**OR4K3 Olfactory receptor 4K3 in Homo sapiens**

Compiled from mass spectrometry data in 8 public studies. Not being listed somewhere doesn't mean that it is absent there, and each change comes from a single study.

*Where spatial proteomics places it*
- nucleus (UniProt gives cell membrane) [NCI-H1568 cells, NCI-H1975 cells, NCI-H2009 cells]

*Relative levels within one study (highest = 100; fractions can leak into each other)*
- MDA-MB-453 cells 100, HCC1599 cells 94, HCC2157 cells 76, BT-549 cells 66, down to HCC1937 cells 26

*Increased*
- 10 µM TBBPS vs DMSO (8 days) [in vitro differentiated human SGBS adipocytes]: 1.8x (n=4)

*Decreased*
- STBD1 siRNA knockdown vs control siRNA [human clear cell renal cell carcinoma (ccRCC) cell line cells]: 2.2x (n=3)
- cysteine-free medium vs complete medium (24 h) [human HEK293T cells]: 1.6x (n=4)
- Ngn2-induced neurons (18 days) vs hiPSCs [human hiPSC-derived Ngn2-induced neurons vs human hiPSCs]: 3.9x (n=2)
- IFN-γ (48 h) vs no IFN-γ, both with PTP4A1 siRNA [human NCI-H1944 lung adenocarcinoma cells]: 1.3x (n=3)
- day 3 vs day 0 of neuronal induction, 2D culture [human ReNcell neural stem cells differentiated into neurons]: 1.6x (n=2)
- day 8 vs day 0 of neuronal induction, 2D culture [human ReNcell neural stem cells differentiated into neurons]: 2.8x (n=2)
- day 18 vs day 0 of neuronal induction, 2D culture [human ReNcell neural stem cells differentiated into neurons]: 3x (n=2)
- H2O2 (60 min) vs untreated [chromatin fraction of human U2OS cells]: 2.7x (n=4)